KTD1 – Protein-toxin resistance protein KTD1 in Saccharomyces cerevisiae

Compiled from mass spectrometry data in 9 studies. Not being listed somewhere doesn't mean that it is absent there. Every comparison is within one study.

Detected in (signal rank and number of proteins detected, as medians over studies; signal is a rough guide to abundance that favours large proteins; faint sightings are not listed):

cultured cells  #2300 of 3800 (3 studies, 2300 to 3800)

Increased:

37 °C for 60 min vs 25 °C, wild type [Saccharomyces cerevisiae cells]: 2.2-fold (n=3)

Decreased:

2 h glycerol at 37°C vs glucose, wild type [Saccharomyces cerevisiae BY4741 cells]: 2.1-fold (n=4)
desiccated and rehydrated soluble fraction vs total lysate [clarified lysate of Saccharomyces cerevisiae BY4742 cells from log-phase culture]: 2-fold (n=3)
oleate vs glucose as carbon source [whole cells of Saccharomyces cerevisiae strain BY4741]: quantified only in glucose (n=4)

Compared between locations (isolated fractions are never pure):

Elo3-isolated ER membranes vs whole cell lysate [Saccharomyces cerevisiae cells expressing Elo3 bait grown in SCD complete medium]: 4.1-fold higher (n=3)

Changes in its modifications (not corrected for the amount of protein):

S182 phosphorylation (P39548): rim15 deletion vs wild type, both treated with rapamycin for 1 h [Saccharomyces cerevisiae cells grown in synthetic dextrose complete medium]: 3.7-fold higher (n=3)